EH domain-containing protein 1 (MGAL_10B084534), Mytilus galloprovincialis

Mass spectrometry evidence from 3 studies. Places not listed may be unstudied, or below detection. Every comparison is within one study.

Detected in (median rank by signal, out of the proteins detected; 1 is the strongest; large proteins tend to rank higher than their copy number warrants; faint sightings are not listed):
hemocytes; #290 of 1100 (1 study)
gill; #630 of 3600 (1 study)
oocytes; #960 of 2700 (1 study)